**GORASP2 Golgi reassembly stacking protein 2, Bos taurus**

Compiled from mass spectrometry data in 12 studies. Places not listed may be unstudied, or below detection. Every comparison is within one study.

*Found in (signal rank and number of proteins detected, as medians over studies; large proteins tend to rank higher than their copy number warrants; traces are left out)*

- submandibular gland; no. 190 of 3100 (1 study)
- testis; no. 580 of 4400 (1 study)
- anterior pituitary; no. 760 of 3800 (1 study)
- granulosa cells; no. 900 of 4100 (1 study)
- kidney; no. 1700 of 5200 (1 study)
- cumulus cells; no. 1200 of 2100 (1 study)
- corpus luteum; no. 1100 of 1700 (1 study)
- endometrial epithelial cells; no. 1100 of 1700 (1 study)
- arcuate nucleus; no. 1800 of 4300 (1 study)
- MDBK cells (Bos taurus with Caprine alphaherpesvirus 1); no. 1700 of 3100 (1 study)
- MDBK cells; no. 1700 of 3100 (1 study)
- rumen epithelium; no. 1700 of 3000 (1 study)
- myoblasts; no. 2200 of 4800 (1 study)

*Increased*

- conventional differentiation medium vs undifferentiated myoblasts in myoblast medium [primary bovine myoblast lines derived from skeletal muscle and expanded in culture]: 1.5× (n=2)